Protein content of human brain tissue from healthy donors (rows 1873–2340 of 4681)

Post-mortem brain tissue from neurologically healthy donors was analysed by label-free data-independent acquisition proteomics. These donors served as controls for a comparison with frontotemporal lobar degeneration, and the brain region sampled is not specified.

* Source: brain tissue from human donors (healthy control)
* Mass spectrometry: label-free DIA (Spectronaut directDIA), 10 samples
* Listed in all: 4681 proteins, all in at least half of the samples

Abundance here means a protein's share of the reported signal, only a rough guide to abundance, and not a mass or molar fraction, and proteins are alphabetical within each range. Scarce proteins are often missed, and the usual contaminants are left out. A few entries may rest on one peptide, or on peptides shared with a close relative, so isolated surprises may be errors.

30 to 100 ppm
Gene,Protein name
ABCB8,Mitochondrial potassium channel ATP-binding subunit
ABLIM2,Actin-binding LIM protein 2
ACAN,Aggrecan core protein
ANP32B,Acidic leucine-rich nuclear phosphoprotein 32 family member B
ARMC1,Armadillo repeat-containing protein 1
ARMCX3,Armadillo repeat-containing X-linked protein 3
ARPIN,Arpin
ARSB,Arylsulfatase B
ASL,Argininosuccinate lyase
ATG4B,Cysteine protease ATG4B
BAG6,Large proline-rich protein BAG6
BCAT1,"Branched-chain-amino-acid aminotransferase, cytosolic"
BCL7A,B-cell CLL/lymphoma 7 protein family member A
CACNB4,Voltage-dependent L-type calcium channel subunit beta-4
CACNG8,Voltage-dependent calcium channel gamma-8 subunit
CAPN5,Calpain-5
CASTOR1,Cytosolic arginine sensor for mTORC1 subunit 1
CCDC93,Coiled-coil domain-containing protein 93
CEP41,Centrosomal protein of 41 kDa
CHMP3,Charged multivesicular body protein 3
CHN1,N-chimaerin
CLPTM1,Putative lipid scramblase CLPTM1
CLYBL,"Citramalyl-CoA lyase, mitochondrial"
COPS7B,COP9 signalosome complex subunit 7b
COQ10A,"Coenzyme Q-binding protein COQ10 homolog A, mitochondrial"
CPPED1,Serine/threonine-protein phosphatase CPPED1
CRELD1,Protein disulfide isomerase CRELD1
DARS2,"Aspartate--tRNA ligase, mitochondrial"
DCUN1D1,DCN1-like protein 1
DFFA,DNA fragmentation factor subunit alpha
EARS2,"Nondiscriminating glutamyl-tRNA synthetase EARS2, mitochondrial"
ECEL1,Endothelin-converting enzyme-like 1
EIF3G,Eukaryotic translation initiation factor 3 subunit G
EIF3H,Eukaryotic translation initiation factor 3 subunit H
EIF4A3,Eukaryotic initiation factor 4A-III
ELAVL2,ELAV-like protein 2
EMC2,ER membrane protein complex subunit 2
EMC6,ER membrane protein complex subunit 6
EMSY,BRCA2-interacting transcriptional repressor EMSY
EPN2,Epsin-2
ETFRF1,Electron transfer flavoprotein regulatory factor 1
FAM98B,Protein FAM98B
FBXL12,F-box/LRR-repeat protein 12
FBXO22,F-box only protein 22
GABARAPL1,Gamma-aminobutyric acid receptor-associated protein-like 1
GAD1,Glutamate decarboxylase 1
GAPVD1,GTPase-activating protein and VPS9 domain-containing protein 1
GGA3,ADP-ribosylation factor-binding protein GGA3
GMFG,Glia maturation factor gamma
GMPPA,Mannose-1-phosphate guanylyltransferase regulatory subunit alpha
GNG4,Guanine nucleotide-binding protein G(I)/G(S)/G(O) subunit gamma-4
GPCPD1,Glycerophosphocholine phosphodiesterase GPCPD1
HID1,Protein HID1
HM13,Signal peptide peptidase
HNRNPUL2,Heterogeneous nuclear ribonucleoprotein U-like protein 2
HYCC1,Hyccin
HYCC2,Hyccin 2
ITFG1,T-cell immunomodulatory protein
ITGA7,Integrin alpha-7
ITSN1,Intersectin-1
KCNA4,Potassium voltage-gated channel subfamily A member 4
KCNA6,Potassium voltage-gated channel subfamily A member 6
KCNC2,Voltage-gated potassium channel KCNC2
KCND3,A-type voltage-gated potassium channel KCND3
KTN1,Kinectin
LACTB2,Endoribonuclease LACTB2
LDHD,"Probable D-lactate dehydrogenase, mitochondrial"
LHFPL4,LHFPL tetraspan subfamily member 4 protein
LNPEP,Leucyl-cystinyl aminopeptidase
MACROD2,ADP-ribose glycohydrolase MACROD2
MAP1S,Microtubule-associated protein 1S
MAP2K6,Dual specificity mitogen-activated protein kinase kinase 6
MDP1,Magnesium-dependent phosphatase 1
MINDY1,Ubiquitin carboxyl-terminal hydrolase MINDY-1
MIX23,Protein MIX23
MRPS11,Small ribosomal subunit protein uS11m
MRPS18A,Large ribosomal subunit protein mL66
MSRA,Mitochondrial peptide methionine sulfoxide reductase
NCOA5,Nuclear receptor coactivator 5
NDUFB11,"NADH dehydrogenase [ubiquinone] 1 beta subcomplex subunit 11, mitochondrial"
NECAP2,Adaptin ear-binding coat-associated protein 2
NELFE,Negative elongation factor E
NHERF2,Na(+)/H(+) exchange regulatory cofactor NHE-RF2
NKAIN3,Sodium/potassium-transporting ATPase subunit beta-1-interacting protein 3
NUDT4B,Diphosphoinositol polyphosphate phosphohydrolase NUDT4B
NUP210,Nuclear pore membrane glycoprotein 210
OGA,Protein O-GlcNAcase
OSCP1,Protein OSCP1
PARVG,Gamma-parvin
PDE1C,"Dual specificity calcium/calmodulin-dependent 3',5'-cyclic nucleotide phosphodiesterase 1C"
PDHX,"Pyruvate dehydrogenase protein X component, mitochondrial"
PHAF1,Phagosome assembly factor 1
PICK1,PRKCA-binding protein
PIGU,GPI-anchor transamidase component PIGU
PKLR,Pyruvate kinase PKLR
POLD2,DNA polymerase delta subunit 2
PPFIA1,Liprin-alpha-1
PPFIA3,Liprin-alpha-3
PPP2R5B,Serine/threonine-protein phosphatase 2A 56 kDa regulatory subunit beta isoform
PPTC7,Protein phosphatase PTC7 homolog
PRPS1,Ribose-phosphate pyrophosphokinase 1
PSMD10,26S proteasome non-ATPase regulatory subunit 10
PSME1,Proteasome activator complex subunit 1
PTGR3,Prostaglandin reductase 3
RAE1,mRNA export factor RAE1
RANBP17,Ran-binding protein 17
RBM12,RNA-binding protein 12
RNPS1,RNA-binding protein with serine-rich domain 1
RPL27,Large ribosomal subunit protein eL27
RPS12,Small ribosomal subunit protein eS12
RPSA,Small ribosomal subunit protein uS2
SELENOT,Thioredoxin reductase-like selenoprotein T
SIRT5,"NAD-dependent protein deacylase sirtuin-5, mitochondrial"
SLAIN2,SLAIN motif-containing protein 2
SLC23A2,Solute carrier family 23 member 2
SLC25A1,"Tricarboxylate transport protein, mitochondrial"
SLC25A20,Mitochondrial carnitine/acylcarnitine carrier protein
SNU13,NHP2-like protein 1
SRGAP2,SLIT-ROBO Rho GTPase-activating protein 2
SRP54,Signal recognition particle subunit SRP54
SRPK2,SRSF protein kinase 2
SRRT,Serrate RNA effector molecule homolog
STRN,Striatin
SYVN1,E3 ubiquitin-protein ligase synoviolin
TCEAL2,Transcription elongation factor A protein-like 2
TCERG1,Transcription elongation regulator 1
TMEM47,Transmembrane protein 47
TMEM87A,Transmembrane protein 87A
TNS3,Tensin-3
TRAPPC2L,Trafficking protein particle complex subunit 2-like protein
TSC22D1,TSC22 domain family protein 1
TTC39C,Tetratricopeptide repeat protein 39C
TXNRD2,"Thioredoxin reductase 2, mitochondrial"
UBE2E3,Ubiquitin-conjugating enzyme E2 E3
UCHL5,Ubiquitin carboxyl-terminal hydrolase isozyme L5
UQCR11,Cytochrome b-c1 complex subunit 10
VPS28,Vacuolar protein sorting-associated protein 28 homolog
WASHC5,WASH complex subunit 5
WDFY1,WD repeat and FYVE domain-containing protein 1
WDR48,WD repeat-containing protein 48
WDR54,WD repeat-containing protein 54

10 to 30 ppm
Gene name,Protein
ABCB1,ATP-dependent translocase ABCB1
ABCC10,ATP-binding cassette sub-family C member 10
ACBD7,Acyl-CoA-binding domain-containing protein 7
ACSS3,"Acyl-CoA synthetase short-chain family member 3, mitochondrial"
ACTA1,"Actin, alpha skeletal muscle"
ADCY1,Adenylate cyclase type 1
AFF1,AF4/FMR2 family member 1
AGAP1,"Arf-GAP with GTPase, ANK repeat and PH domain-containing protein 1"
AGPAT4,1-acyl-sn-glycerol-3-phosphate acyltransferase delta
AK2,"Adenylate kinase 2, mitochondrial"
ALKBH5,RNA demethylase ALKBH5
ALOX5AP,Arachidonate 5-lipoxygenase-activating protein
ANKRD29,Ankyrin repeat domain-containing protein 29
AP3M1,AP-3 complex subunit mu-1
API5,Apoptosis inhibitor 5
ARFIP1,Arfaptin-1
ARHGAP9,Rho GTPase-activating protein 9
ARL6IP1,ADP-ribosylation factor-like protein 6-interacting protein 1
ARMC8,Armadillo repeat-containing protein 8
ATG14,Beclin 1-associated autophagy-related key regulator
ATL2,Atlastin-2
ATP4A,Potassium-transporting ATPase alpha chain 1
BABAM1,BRISC and BRCA1-A complex member 1
BCAT2,"Branched-chain-amino-acid aminotransferase, mitochondrial"
BCKDHB,"2-oxoisovalerate dehydrogenase subunit beta, mitochondrial"
BCKDK,Branched-chain alpha-ketoacid dehydrogenase kinase
BNIP3L,BCL2/adenovirus E1B 19 kDa protein-interacting protein 3-like
BROX,BRO1 domain-containing protein BROX
BSN,Protein bassoon
C2orf49,Ashwin
C8orf82,UPF0598 protein C8orf82
CA8,Carbonic anhydrase-related protein
CACNB3,Voltage-dependent L-type calcium channel subunit beta-3
CALB1,Calbindin
CALB2,Calretinin
CASKIN2,Caskin-2
CBLB,E3 ubiquitin-protein ligase CBL-B
CC2D2B,Protein CC2D2B
CCDC124,Coiled-coil domain-containing protein 124
CCDC136,Coiled-coil domain-containing protein 136
CCDC158,Coiled-coil domain-containing protein 158
CCDC50,Coiled-coil domain-containing protein 50
CCDC9,Coiled-coil domain-containing protein 9
CDK3,Cyclin-dependent kinase 3
CELF2,CUGBP Elav-like family member 2
CERS1,Ceramide synthase 1
CGGBP1,CGG triplet repeat-binding protein 1
CHMP2B,Charged multivesicular body protein 2b
CHRM1,Muscarinic acetylcholine receptor M1
CLCN4,H(+)/Cl(-) exchange transporter 4
CLIP1,CAP-Gly domain-containing linker protein 1
COA3,"Cytochrome c oxidase assembly factor 3 homolog, mitochondrial"
COMMD10,COMM domain-containing protein 10
CORO6,Coronin-6
CPNE4,Copine-4
CPNE7,Copine-7
CPNE9,Copine-9
CRBN,Protein cereblon
CSDE1,Cold shock domain-containing protein E1
CSNK1E,Casein kinase I isoform epsilon
CUTC,Copper homeostasis protein cutC homolog
CYBRD1,Plasma membrane ascorbate-dependent reductase CYBRD1
CYTH1,Cytohesin-1
CYTH3,Cytohesin-3
DAAM1,Disheveled-associated activator of morphogenesis 1
DAD1,Dolichyl-diphosphooligosaccharide--protein glycosyltransferase subunit DAD1
DCPS,m7GpppX diphosphatase
DDHD1,Phospholipase DDHD1
DDX27,Probable ATP-dependent RNA helicase DDX27
DENND4B,DENN domain-containing protein 4B
DGKE,Diacylglycerol kinase epsilon
DHX8,ATP-dependent RNA helicase DHX8
DIS3L2,DIS3-like exonuclease 2
DMTN,Dematin
DNAAF5,Dynein axonemal assembly factor 5
DPY19L1,Protein C-mannosyl-transferase DPY19L1
DRAP1,Dr1-associated corepressor
ECI2,Enoyl-CoA delta isomerase 2
EEF1E1,Eukaryotic translation elongation factor 1 epsilon-1
EGLN1,Egl nine homolog 1
EIF2A,Eukaryotic translation initiation factor 2A
EIF2B2,Translation initiation factor eIF2B subunit beta
ELP3,Elongator complex protein 3
EMC3,ER membrane protein complex subunit 3
EMC4,ER membrane protein complex subunit 4
EML1,Echinoderm microtubule-associated protein-like 1
EPS15,Epidermal growth factor receptor substrate 15
ERAL1,"GTPase Era, mitochondrial"
ERH,Enhancer of rudimentary homolog
EXOC8,Exocyst complex component 8
FAM210A,Protein FAM210A
FAM98A,Protein FAM98A
FBP1,"Fructose-1,6-bisphosphatase 1"
FBXL20,F-box/LRR-repeat protein 20
FBXO3,F-box only protein 3
FGF2,Fibroblast growth factor 2
FKBP5,Peptidyl-prolyl cis-trans isomerase FKBP5
FLAD1,FAD synthase
FNTB,Protein farnesyltransferase subunit beta
FSD1L,FSD1-like protein
FUS,RNA-binding protein FUS
FXR2,RNA-binding protein FXR2
GABRB1,Gamma-aminobutyric acid receptor subunit beta-1
GALM,Galactose mutarotase
GBA2,Non-lysosomal glucosylceramidase
GFER,FAD-linked sulfhydryl oxidase ALR
GGT1,Glutathione hydrolase 1 proenzyme
GGT5,Glutathione hydrolase 5 proenzyme
GJB6,Gap junction beta-6 protein
GLRX5,"Glutaredoxin-related protein 5, mitochondrial"
GOLT1B,Vesicle transport protein GOT1B
GRIK5,"Glutamate receptor ionotropic, kainate 5"
GRM7,Metabotropic glutamate receptor 7
GTF2I,General transcription factor II-I
HCN2,Potassium/sodium hyperpolarization-activated cyclic nucleotide-gated channel 2
HIKESHI,Protein Hikeshi
HINT2,Adenosine 5'-monophosphoramidase HINT2
HIP1R,Huntingtin-interacting protein 1-related protein
HSD11B1,11-beta-hydroxysteroid dehydrogenase 1
HSPB6,Heat shock protein beta-6
HTATIP2,Protein HTATIP2
HTR2A,5-hydroxytryptamine receptor 2A
HYI,Putative hydroxypyruvate isomerase
ICA1,Islet cell autoantigen 1
IGBP1,Immunoglobulin-binding protein 1
IGSF11,Immunoglobulin superfamily member 11
IMPACT,Protein IMPACT
IMPDH2,Inosine-5'-monophosphate dehydrogenase 2
INPP4B,Inositol polyphosphate 4-phosphatase type II
INTS6L,Integrator complex subunit 6-like
IP6K1,Inositol hexakisphosphate kinase 1
IPO4,Importin-4
KCNC1,Voltage-gated potassium channel KCNC1
KCNIP1,A-type potassium channel modulatory protein KCNIP1
KCNJ3,G protein-activated inward rectifier potassium channel 1
KDSR,3-ketodihydrosphingosine reductase
KIF15,Kinesin-like protein KIF15
LAMP5,Lysosome-associated membrane glycoprotein 5
LIMCH1,LIM and calponin homology domains-containing protein 1
LMAN2L,VIP36-like protein
LMBRD2,G-protein coupled receptor-associated protein LMBRD2
LPGAT1,Acyl-CoA:lysophosphatidylglycerol acyltransferase 1
MAIP1,"m-AAA protease-interacting protein 1, mitochondrial"
MAN2C1,Alpha-mannosidase 2C1
MAP3K3,Mitogen-activated protein kinase kinase kinase 3
MAP7D3,MAP7 domain-containing protein 3
MARK3,MAP/microtubule affinity-regulating kinase 3
MCCC1,"Methylcrotonoyl-CoA carboxylase subunit alpha, mitochondrial"
MCEE,"Methylmalonyl-CoA epimerase, mitochondrial"
MEAK7,MTOR-associated protein MEAK7
MFSD10,Major facilitator superfamily domain-containing protein 10
Mgu,Uroporphyrinogen-III synthase
MICALL2,MICAL-like protein 2
MICU1,"Calcium uptake protein 1, mitochondrial"
MLYCD,"Malonyl-CoA decarboxylase, mitochondrial"
MPP2,MAGUK p55 subfamily member 2
MRPL1,Large ribosomal subunit protein uL1m
MRPL18,Large ribosomal subunit protein uL18m
MRPL19,Large ribosomal subunit protein bL19m
MRPL34,Large ribosomal subunit protein bL34m
MRPL43,Large ribosomal subunit protein mL43
MRPS18B,Small ribosomal subunit protein mS40
MRPS31,Small ribosomal subunit protein mS31
MRTFB,Myocardin-related transcription factor B
MT-CO1,Cytochrome c oxidase subunit 1
MTARC1,Mitochondrial amidoxime-reducing component 1
MTFR1L,Mitochondrial fission regulator 1-like
MTRES1,Mitochondrial transcription rescue factor 1
MVB12B,Multivesicular body subunit 12B
MYH7,Myosin-7
MYO1C,Unconventional myosin-Ic
MYO1D,Unconventional myosin-Id
NAA10,N-alpha-acetyltransferase 10
NBEA,Neurobeachin
NCALD,Neurocalcin-delta
NDEL1,Nuclear distribution protein nudE-like 1
NDUFAF5,"Arginine-hydroxylase NDUFAF5, mitochondrial"
NDUFB1,NADH dehydrogenase [ubiquinone] 1 beta subcomplex subunit 1
NELFA,Negative elongation factor A
NFIA,Nuclear factor 1 A-type
NONO,Non-POU domain-containing octamer-binding protein
NOP2,28S rRNA (cytosine(4447)-C(5))-methyltransferase
NOS1,Nitric oxide synthase 1
NPC1,NPC intracellular cholesterol transporter 1
NRIP2,Nuclear receptor-interacting protein 2
NT5C3B,7-methylguanosine phosphate-specific 5'-nucleotidase
NT5DC3,5'-nucleotidase domain-containing protein 3
NTMT1,N-terminal Xaa-Pro-Lys N-methyltransferase 1
NUDCD1,NudC domain-containing protein 1
NUP214,Nuclear pore complex protein Nup214
OPHN1,Oligophrenin-1
OTUD6B,Deubiquitinase OTUD6B
OTUD7B,OTU domain-containing protein 7B
P2RX7,P2X purinoceptor 7
PALM2AKAP2,PALM2-AKAP2 fusion protein
PC,"Pyruvate carboxylase, mitochondrial"
PCBD2,Pterin-4-alpha-carbinolamine dehydratase 2
PCP4,Calmodulin regulator protein PCP4
PDCL,Phosducin-like protein
PDK1,"[Pyruvate dehydrogenase (acetyl-transferring)] kinase isozyme 1, mitochondrial"
PFDN4,Prefoldin subunit 4
PHPT1,14 kDa phosphohistidine phosphatase
PIGK,GPI-anchor transamidase
PIK3R4,Phosphoinositide 3-kinase regulatory subunit 4
PIN4,Peptidyl-prolyl cis-trans isomerase NIMA-interacting 4
PIP4P1,"Type 1 phosphatidylinositol 4,5-bisphosphate 4-phosphatase"
PITPNM1,Membrane-associated phosphatidylinositol transfer protein 1
PITPNM2,Membrane-associated phosphatidylinositol transfer protein 2
PLCH1,"1-phosphatidylinositol 4,5-bisphosphate phosphodiesterase eta-1"
PLGRKT,Plasminogen receptor (KT)
PLS1,Plastin-1
PODXL,Podocalyxin
POLDIP2,Polymerase delta-interacting protein 2
PPP6R2,Serine/threonine-protein phosphatase 6 regulatory subunit 2
PRODH,"Proline dehydrogenase 1, mitochondrial"
PRR36,Proline-rich protein 36
PRRT1,Proline-rich transmembrane protein 1
PRTFDC1,Phosphoribosyltransferase domain-containing protein 1
PSMD12,26S proteasome non-ATPase regulatory subunit 12
PSMD9,26S proteasome non-ATPase regulatory subunit 9
PTDSS1,Phosphatidylserine synthase 1
PTPDC1,Protein tyrosine phosphatase domain-containing protein 1
PTPMT1,Phosphatidylglycerophosphatase and protein-tyrosine phosphatase 1
PYCR1,"Pyrroline-5-carboxylate reductase 1, mitochondrial"
RAB11FIP5,Rab11 family-interacting protein 5
RAB31,Ras-related protein Rab-31
RAB37,Ras-related protein Rab-37
RABGAP1,Rab GTPase-activating protein 1
RBKS,Ribokinase
RBM8A,RNA-binding protein 8A
RELCH,RAB11-binding protein RELCH
RER1,Protein RER1
RIC8A,Chaperone Ric-8A
RLIG1,RNA ligase 1
RNF170,E3 ubiquitin-protein ligase RNF170
RPL10,Large ribosomal subunit protein uL16
RPL21,Large ribosomal subunit protein eL21
RPL27A,Large ribosomal subunit protein uL15
RPL36,Large ribosomal subunit protein eL36
RPS19,Small ribosomal subunit protein eS19
RPS20,Small ribosomal subunit protein uS10
RPS3A,Small ribosomal subunit protein eS1
RPTOR,Regulatory-associated protein of mTOR
RSPRY1,RING finger and SPRY domain-containing protein 1
RYR2,Ryanodine receptor 2
SAP18,Histone deacetylase complex subunit SAP18
SARNP,SAP domain-containing ribonucleoprotein
SCN2A,Sodium channel protein type 2 subunit alpha
SCRIB,Protein scribble homolog
SDSL,Serine dehydratase-like
SEC11A,Signal peptidase complex catalytic subunit SEC11A
SEC23A,Protein transport protein Sec23A
SEC24B,Protein transport protein Sec24B
SEC24C,Protein transport protein Sec24C
SEH1L,Nucleoporin SEH1
SEMA4D,Semaphorin-4D
SERAC1,Protein SERAC1
SETD7,Histone-lysine N-methyltransferase SETD7
SF1,Splicing factor 1
SF3B6,Splicing factor 3B subunit 6
SGPP1,Sphingosine-1-phosphate phosphatase 1
SH3BGRL3,SH3 domain-binding glutamic acid-rich-like protein 3
SLC14A1,Urea transporter 1
SLC25A30,Kidney mitochondrial carrier protein 1
SLC35B2,Adenosine 3'-phospho 5'-phosphosulfate transporter 1
SLC35F1,Solute carrier family 35 member F1
SLC38A1,Sodium-coupled neutral amino acid symporter 1
SLK,STE20-like serine/threonine-protein kinase
SMAP2,Stromal membrane-associated protein 2
SMURF2,E3 ubiquitin-protein ligase SMURF2
SNX30,Sorting nexin-30
SNX32,Sorting nexin-32
SORBS3,Vinexin
SRGAP3,SLIT-ROBO Rho GTPase-activating protein 3
SRP19,Signal recognition particle 19 kDa protein
SRSF9,Serine/arginine-rich splicing factor 9
SSPN,Sarcospan
STARD10,START domain-containing protein 10
STUM,Protein stum homolog
STX4,Syntaxin-4
STX6,Syntaxin-6
STX8,Syntaxin-8
SVOP,Synaptic vesicle 2-related protein
TBC1D10B,TBC1 domain family member 10B
TENM3,Teneurin-3
TIMM13,Mitochondrial import inner membrane translocase subunit Tim13
TIMM23,Mitochondrial import inner membrane translocase subunit Tim23
TIMMDC1,"Complex I assembly factor TIMMDC1, mitochondrial"
TMEM150C,Transmembrane protein 150C
TMEM214,Transmembrane protein 214
TMEM38A,Trimeric intracellular cation channel type A
TMEM41A,Transmembrane protein 41A
TMEM94,Transmembrane protein 94
TNS1,Tensin-1
TPMT,Thiopurine S-methyltransferase
TRAF2,TNF receptor-associated factor 2
TRAPPC1,Trafficking protein particle complex subunit 1
TRAPPC6B,Trafficking protein particle complex subunit 6B
TRIM32,E3 ubiquitin-protein ligase TRIM32
TTC5,Tetratricopeptide repeat protein 5
TTC9,Tetratricopeptide repeat protein 9A
TTPAL,Alpha-tocopherol transfer protein-like
TTYH2,Protein tweety homolog 2
TXN2,"Thioredoxin, mitochondrial"
UAP1,UDP-N-acetylhexosamine pyrophosphorylase
UBE2A,Ubiquitin-conjugating enzyme E2 A
UBE2R2,Ubiquitin-conjugating enzyme E2 R2
UBE2Z,Ubiquitin-conjugating enzyme E2 Z
UBQLN4,Ubiquilin-4
UBXN4,UBX domain-containing protein 4
UNC119B,Protein unc-119 homolog B
USO1,General vesicular transport factor p115
UTP6,U3 small nucleolar RNA-associated protein 6 homolog
VAMP3,Vesicle-associated membrane protein 3
VKORC1,Vitamin K epoxide reductase complex subunit 1
VMA21,Vacuolar ATPase assembly integral membrane protein VMA21
VPS26C,Vacuolar protein sorting-associated protein 26C
VPS52,Vacuolar protein sorting-associated protein 52 homolog
VPS53,Vacuolar protein sorting-associated protein 53 homolog
VTI1A,Vesicle transport through interaction with t-SNAREs homolog 1A
VTI1B,Vesicle transport through interaction with t-SNAREs homolog 1B
WDR26,WD repeat-containing protein 26
YIF1B,Protein YIF1B
ZMIZ1,Zinc finger MIZ domain-containing protein 1
ZNF207,BUB3-interacting and GLEBS motif-containing protein ZNF207
ZNF827,Zinc finger protein 827
ZYG11B,Protein zyg-11 homolog B